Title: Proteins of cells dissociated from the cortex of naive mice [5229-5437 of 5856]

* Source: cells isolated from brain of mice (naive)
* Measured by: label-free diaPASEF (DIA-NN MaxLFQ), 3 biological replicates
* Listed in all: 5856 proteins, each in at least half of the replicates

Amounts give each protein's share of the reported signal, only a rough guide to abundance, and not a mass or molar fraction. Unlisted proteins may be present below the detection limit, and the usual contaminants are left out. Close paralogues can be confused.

* Cerk (Ceramide kinase): 10 ppm
* Tecpr2 (Tectonin beta-propeller repeat-containing 2): 10 ppm
* Armh3 (Armadillo-like helical domain-containing protein 3): 10 ppm
* Chmp2b (Charged multivesicular body protein 2b): 10 ppm, detected in 2 of 3
* Lamtor4 (Ragulator complex protein LAMTOR4): 10 ppm
* Ptgs1 (Prostaglandin G/H synthase 1): 10 ppm, detected in 2 of 3
* Lhfpl4 (LHFPL tetraspan subfamily member 4 protein): 10 ppm
* Mindy1 (Ubiquitin carboxyl-terminal hydrolase MINDY-1): 10 ppm
* Rtn2 (Reticulon-2): 10 ppm
* Fto (Alpha-ketoglutarate-dependent dioxygenase FTO): 10 ppm
* Thoc3 (THO complex subunit 3): 10 ppm, detected in 2 of 3
* Ca8 (Carbonic anhydrase-related protein): 10 ppm, detected in 2 of 3
* Ostf1 (Osteoclast-stimulating factor 1): 10 ppm, detected in 2 of 3
* Rps6ka1 (Ribosomal protein S6 kinase alpha-1): 10 ppm
* Ccdc9 (Coiled-coil domain-containing protein 9): 10 ppm, detected in 2 of 3
* Mcam (Cell surface glycoprotein MUC18): 10 ppm
* Kti12 (Protein KTI12 homolog): 10 ppm, detected in 2 of 3
* Tubgcp4 (Gamma-tubulin complex component 4): 10 ppm
* Hspb1 (Heat shock protein beta-1): 10 ppm, detected in 2 of 3
* Dhps (Deoxyhypusine synthase): 10 ppm
* Tm7sf2 (Delta(14)-sterol reductase TM7SF2): 10 ppm, detected in 2 of 3
* Pcdhb8/Pcdhb18 (Protocadherin beta-8): 10 ppm
* Plekhg5 (Pleckstrin homology domain-containing family G member 5): 10 ppm
* Arid4a (AT-rich interactive domain-containing protein 4A): 10 ppm
* Adck1 (AarF domain-containing protein kinase 1): 10 ppm
* Arih2 (E3 ubiquitin-protein ligase ARIH2): 10 ppm
* Atg12 (Ubiquitin-like protein ATG12): 10 ppm, detected in 2 of 3
* Bub3 (Mitotic checkpoint protein BUB3): 9.9 ppm
* Q9CPS8 (Small membrane A-kinase anchor protein): 9.9 ppm
* Il18 (Interleukin-18): 9.9 ppm
* Lrch2 (Leucine-rich repeat and calponin homology domain-containing protein 2): 9.9 ppm
* Wdr5 (WD repeat-containing protein 5): 9.9 ppm
* Igsf11 (Immunoglobulin superfamily member 11): 9.9 ppm, detected in 2 of 3
* Atf1/Creb1 (Cyclic AMP-dependent transcription factor ATF-1): 9.9 ppm, detected in 2 of 3
* Ube2r2 (Ubiquitin-conjugating enzyme E2 R2): 9.9 ppm, detected in 2 of 3
* Tmem245 (Transmembrane protein 245): 9.9 ppm, detected in 2 of 3
* Pot1 (Protection of telomeres protein 1): 9.9 ppm, detected in 2 of 3
* Gfra1 (GDNF family receptor alpha-1): 9.8 ppm
* Nhsl3 (NHS-like protein 3): 9.8 ppm
* Map2k7 (Dual specificity mitogen-activated protein kinase kinase 7): 9.8 ppm
* Hemk2 (Methyltransferase HEMK2): 9.8 ppm
* Rrs1 (Ribosome biogenesis regulatory protein homolog): 9.8 ppm, detected in 2 of 3
* Rps29 (Small ribosomal subunit protein uS14): 9.8 ppm
* Snapin (SNARE-associated protein Snapin): 9.8 ppm
* Slc25a35 (Solute carrier family 25 member 35): 9.8 ppm
* Mindy2 (Ubiquitin carboxyl-terminal hydrolase MINDY-2): 9.8 ppm
* Brd1 (Bromodomain-containing protein 1): 9.7 ppm
* Pcdh17 (Protocadherin 17): 9.7 ppm
* Ppp1r13b (Apoptosis-stimulating of p53 protein 1): 9.7 ppm
* Syvn1 (E3 ubiquitin-protein ligase synoviolin): 9.7 ppm, detected in 2 of 3
* Pcdhgc3 (Protocadherin gamma C3): 9.7 ppm
* Snx18 (Sorting nexin-18): 9.7 ppm, detected in 2 of 3
* Pcsk1 (Neuroendocrine convertase 1): 9.7 ppm
* Tmem254 (Transmembrane protein 254): 9.7 ppm, detected in 2 of 3
* Shd (SH2 domain-containing adapter protein D): 9.7 ppm, detected in 2 of 3
* Lias (Lipoyl synthase, mitochondrial): 9.7 ppm
* Smad2/Smad3 (Mothers against decapentaplegic homolog 2): 9.6 ppm
* Zpr1 (Zinc finger protein ZPR1): 9.6 ppm
* Cd2ap (CD2-associated protein): 9.6 ppm, detected in 2 of 3
* Rpgr (X-linked retinitis pigmentosa GTPase regulator): 9.6 ppm
* Ddx19b (RNA helicase): 9.6 ppm
* Lsm1 (U6 snRNA-associated Sm-like protein LSm1): 9.6 ppm, detected in 2 of 3
* Luc7l2 (Putative RNA-binding protein Luc7-like 2): 9.6 ppm, detected in 2 of 3
* Slc1a1 (Excitatory amino acid transporter 3): 9.6 ppm
* Trim13 (E3 ubiquitin-protein ligase TRIM13): 9.6 ppm
* Hap1 (Huntingtin-associated protein 1): 9.5 ppm, detected in 2 of 3
* Pcdha7/Pcdha10 (Protocadherin alpha-7): 9.5 ppm
* Mtmr3 (Phosphatidylinositol-3,5-bisphosphate 3-phosphatase MTMR3): 9.5 ppm, detected in 2 of 3
* Strip2 (Striatin-interacting proteins 2): 9.5 ppm
* Actl6b (Actin-like protein 6B): 9.5 ppm
* Ddrgk1 (DDRGK domain-containing protein 1): 9.5 ppm
* Fkbp7 (Peptidyl-prolyl cis-trans isomerase FKBP7): 9.5 ppm, detected in 2 of 3
* Enpp4 (Bis(5'-adenosyl)-triphosphatase enpp4): 9.5 ppm
* Flrt3 (Leucine-rich repeat transmembrane protein FLRT3): 9.5 ppm
* Pls1 (Plastin-1): 9.5 ppm
* Ppip5k2 (Inositol hexakisphosphate and diphosphoinositol-pentakisphosphate kinase 2): 9.5 ppm, detected in 2 of 3
* Zfand6 (AN1-type zinc finger protein 6): 9.5 ppm
* Sema4b (Semaphorin-4B): 9.5 ppm, detected in 2 of 3
* Hdgfl2 (Hepatoma-derived growth factor-related protein 2): 9.5 ppm
* Ube2j1 (Ubiquitin-conjugating enzyme E2 J1): 9.5 ppm
* Med4 (Mediator of RNA polymerase II transcription subunit 4): 9.5 ppm, detected in 2 of 3
* Gtpbp3 (5-taurinomethyluridine-[tRNA] synthase subunit GTPB3, mitochondrial): 9.5 ppm
* Tpst2 (Protein-tyrosine sulfotransferase 2): 9.5 ppm, detected in 2 of 3
* Dolpp1 (Dolichyldiphosphatase 1): 9.4 ppm
* Crh (Corticoliberin): 9.4 ppm
* Eif4ebp2 (Eukaryotic translation initiation factor 4E-binding protein 2): 9.4 ppm
* Abcb9 (ABC-type oligopeptide transporter ABCB9): 9.4 ppm
* Traf7 (E3 ubiquitin-protein ligase TRAF7): 9.4 ppm, detected in 2 of 3
* Cth (Cystathionine gamma-lyase): 9.4 ppm
* Cwf19l2 (CWF19-like protein 2): 9.4 ppm
* Usp9y (Ubiquitin carboxyl-terminal hydrolase 9Y): 9.4 ppm, detected in 2 of 3
* Tex264 (Testis-expressed protein 264 homolog): 9.4 ppm, detected in 2 of 3
* Wiz (Protein Wiz): 9.4 ppm
* Nfrkb (Nuclear factor related to kappa-B-binding protein): 9.4 ppm
* Arhgef1 (Rho guanine nucleotide exchange factor 1): 9.3 ppm, detected in 2 of 3
* Snx33 (Sorting nexin-33): 9.3 ppm
* Icam1 (Intercellular adhesion molecule 1): 9.3 ppm
* Golm2 (Protein GOLM2): 9.3 ppm, detected in 2 of 3
* Ppp1r12b (Protein phosphatase 1 regulatory subunit 12B): 9.3 ppm
* Cstf2/Cstf2t (Cleavage stimulation factor subunit 2): 9.3 ppm, detected in 2 of 3
* Drap1 (Dr1-associated corepressor): 9.3 ppm
* Gstm7 (Glutathione S-transferase Mu 7): 9.3 ppm
* Tnfaip8l3 (Tumor necrosis factor alpha-induced protein 8-like protein 3): 9.3 ppm
* Cpb2 (Carboxypeptidase B2): 9.3 ppm, detected in 2 of 3
* Mrps10 (Small ribosomal subunit protein uS10m): 9.3 ppm
* Glmn (Glomulin): 9.3 ppm
* Actn3 (Alpha-actinin-3): 9.3 ppm, detected in 2 of 3
* Pank2 (Pantothenate kinase 2, mitochondrial): 9.2 ppm
* Dcaf11 (DDB1- and CUL4-associated factor 11): 9.2 ppm
* Shtn1 (Shootin-1): 9.2 ppm
* Fhip1b (FHF complex subunit HOOK-interacting protein 1B): 9.2 ppm
* Smarca2 (SWI/SNF-related matrix-associated actin-dependent regulator of chromatin subfamily A member 2): 9.2 ppm
* Fgfr3 (Fibroblast growth factor receptor 3): 9.2 ppm
* Tmem214 (Transmembrane protein 214): 9.2 ppm
* Snx14 (Sorting nexin-14): 9.2 ppm, detected in 2 of 3
* Tdrd7 (Tudor domain-containing protein 7): 9.2 ppm
* Etnppl (Ethanolamine-phosphate phospho-lyase): 9.2 ppm
* Hsd17b7 (3-keto-steroid reductase/17-beta-hydroxysteroid dehydrogenase 7): 9.2 ppm
* Shc2 (SHC-transforming protein 2): 9.2 ppm
* Tcf20 (Transcription factor 20): 9.2 ppm, detected in 2 of 3
* Susd5 (Sushi domain-containing 5): 9.2 ppm
* Ube2g2 (Ubiquitin-conjugating enzyme E2 G2): 9.1 ppm, detected in 2 of 3
* Mblac1 (Metallo-beta-lactamase domain-containing protein 1): 9.1 ppm
* Agbl4 (Cytosolic carboxypeptidase 6): 9.1 ppm
* Tbc1d25 (TBC1 domain family member 25): 9.1 ppm, detected in 2 of 3
* Polr2j (DNA-directed RNA polymerase II subunit RPB11): 9.1 ppm, detected in 2 of 3
* Cyb5r4 (Cytochrome b5 reductase 4): 9.1 ppm
* Col4a2 (Collagen alpha-2(IV) chain): 9.1 ppm, detected in 2 of 3
* Usp46 (Ubiquitin carboxyl-terminal hydrolase 46): 9.1 ppm
* Cmtm5 (CKLF-like MARVEL transmembrane domain-containing protein 5): 9 ppm
* Gtf2a1 (Transcription initiation factor IIA subunit 1): 9 ppm, detected in 2 of 3
* Acap3 (ArfGAP with coiled-coil, ankyrin repeat and PH domains 3): 9 ppm
* Slc25a19 (Mitochondrial thiamine pyrophosphate carrier): 9 ppm
* Mtss2 (Protein MTSS 2): 9 ppm
* Ptbp1 (Polypyrimidine tract-binding protein 1): 9 ppm, detected in 2 of 3
* Sqstm1 (Sequestosome-1): 9 ppm, detected in 2 of 3
* Champ1 (Chromosome alignment-maintaining phosphoprotein 1): 9 ppm
* Kctd3 (BTB/POZ domain-containing protein KCTD3): 9 ppm
* Mme (Neprilysin): 9 ppm, detected in 2 of 3
* Tango2 (Transport and Golgi organization 2 homolog): 9 ppm, detected in 2 of 3
* Cldn10 (Claudin-10): 9 ppm, detected in 2 of 3
* Sestd1 (SEC14 domain and spectrin repeat-containing protein 1): 8.9 ppm
* Ap1ar (AP1AR): 8.9 ppm
* Smim11 (Small integral membrane protein 11): 8.9 ppm
* Frs3 (Fibroblast growth factor receptor substrate 3): 8.8 ppm, detected in 2 of 3
* Srgap1 (SLIT-ROBO Rho GTPase-activating protein 1): 8.8 ppm
* Moxd1 (DBH-like monooxygenase protein 1): 8.8 ppm
* Pbxip1 (Pre-B-cell leukemia transcription factor-interacting protein 1): 8.8 ppm, detected in 2 of 3
* Tnip1 (TNFAIP3-interacting protein 1): 8.8 ppm
* Cdk5r2 (Cyclin-dependent kinase 5 activator 2): 8.8 ppm, detected in 2 of 3
* P0C913 (Overexpressed in colon carcinoma 1 protein homolog): 8.8 ppm
* 9530053A07Rik (RIKEN cDNA 9530053A07 gene): 8.8 ppm, detected in 2 of 3
* Itpk1 (Inositol-tetrakisphosphate 1-kinase): 8.7 ppm
* Txndc15 (Thioredoxin domain-containing protein 15): 8.7 ppm
* Usp1 (Ubiquitin carboxyl-terminal hydrolase 1): 8.7 ppm
* Sec24a (Protein transport protein Sec24A): 8.7 ppm
* Mroh1 (Maestro heat-like repeat-containing protein family member 1): 8.7 ppm
* Amot (Angiomotin): 8.6 ppm, detected in 2 of 3
* Stam2 (Signal transducing adapter molecule 2): 8.6 ppm
* Rnf25 (E3 ubiquitin-protein ligase RNF25): 8.6 ppm, detected in 2 of 3
* Med14 (Mediator of RNA polymerase II transcription subunit 14): 8.6 ppm
* Acnat1 (Acyl-coenzyme A amino acid N-acyltransferase 1): 8.6 ppm, detected in 2 of 3
* Kifc2 (Kinesin-like protein KIFC2): 8.6 ppm
* Neu1 (Sialidase-1): 8.6 ppm
* Apba2 (Amyloid-beta A4 precursor protein-binding family A member 2): 8.6 ppm
* Dhcr24 (Delta(24)-sterol reductase): 8.6 ppm, detected in 2 of 3
* Icmt (Protein-S-isoprenylcysteine O-methyltransferase): 8.5 ppm, detected in 2 of 3
* Antkmt (Adenine nucleotide translocase lysine N-methyltransferase): 8.5 ppm
* Papss2 (Bifunctional 3'-phosphoadenosine 5'-phosphosulfate synthase 2): 8.5 ppm
* Tbc1d19 (TBC1 domain family, member 19): 8.5 ppm, detected in 2 of 3
* Ferry3 (FERRY endosomal RAB5 effector complex subunit 3): 8.5 ppm
* Prex2 (Phosphatidylinositol 3,4,5-trisphosphate-dependent Rac exchanger 2 protein): 8.5 ppm, detected in 2 of 3
* Cnst (Consortin): 8.5 ppm
* Prkab1 (5'-AMP-activated protein kinase subunit beta-1): 8.5 ppm, detected in 2 of 3
* Timm23 (Mitochondrial import inner membrane translocase subunit Tim23): 8.5 ppm
* Lrp4 (Low-density lipoprotein receptor-related protein 4): 8.4 ppm, detected in 2 of 3
* Map3k7 (Mitogen-activated protein kinase kinase kinase 7): 8.4 ppm
* Podxl (Podocalyxin): 8.4 ppm
* Lrrc58 (Leucine-rich repeat-containing protein 58): 8.4 ppm
* Slc43a2 (Large neutral amino acids transporter small subunit 4): 8.4 ppm
* Kcnc4 (Voltage-gated potassium channel KCNC4): 8.4 ppm, detected in 2 of 3
* Entpd5 (Ectonucleoside triphosphate diphosphohydrolase 5): 8.4 ppm
* Vcpkmt (Protein N-lysine methyltransferase METTL21D): 8.4 ppm
* Hnrnph2 (Heterogeneous nuclear ribonucleoprotein H2): 8.4 ppm, detected in 2 of 3
* Arfgap3 (ADP-ribosylation factor GTPase-activating protein 3): 8.4 ppm
* Adcyap1 (Pituitary adenylate cyclase-activating polypeptide): 8.3 ppm, detected in 2 of 3
* Phldb1 (Pleckstrin homology-like domain family B member 1): 8.3 ppm
* Vma22 (Vacuolar ATPase assembly protein VMA22): 8.3 ppm, detected in 2 of 3
* Palm3 (Paralemmin-3): 8.3 ppm
* Wdr41 (WD repeat-containing protein 41): 8.3 ppm
* Tprkb (EKC/KEOPS complex subunit Tprkb): 8.3 ppm
* Ulk1 (Serine/threonine-protein kinase ULK1): 8.3 ppm
* Rps6kc1 (Ribosomal protein S6 kinase delta-1): 8.3 ppm
* Stx18 (Syntaxin-18): 8.3 ppm, detected in 2 of 3
* Ldhd (Probable D-lactate dehydrogenase, mitochondrial): 8.2 ppm, detected in 2 of 3
* Mkrn2 (E3 ubiquitin-protein ligase makorin-2): 8.2 ppm
* Ankrd49 (Ankyrin repeat domain-containing protein 49): 8.2 ppm
* Lrrtm2 (Leucine-rich repeat transmembrane neuronal protein 2): 8.2 ppm, detected in 2 of 3
* Ipo11 (Importin-11): 8.2 ppm, detected in 2 of 3
* Donson (Protein downstream neighbor of Son): 8.2 ppm, detected in 2 of 3
* Ptprk (Receptor-type tyrosine-protein phosphatase kappa): 8.2 ppm, detected in 2 of 3
* Mrpl32 (Large ribosomal subunit protein bL32m): 8.2 ppm
* Anp32e (Acidic leucine-rich nuclear phosphoprotein 32 family member E): 8.2 ppm
* Angel2 (Protein angel homolog 2): 8.1 ppm
* Rps27l (Small ribosomal subunit protein eS27-like): 8.1 ppm
* Tbl3 (Transducin beta-like protein 3): 8.1 ppm, detected in 2 of 3
* Elavl4 (ELAV-like protein 4): 8.1 ppm, detected in 2 of 3
* Mrps17 (Small ribosomal subunit protein uS17m): 8.1 ppm
* Pcid2 (PCI domain-containing protein 2): 8.1 ppm, detected in 2 of 3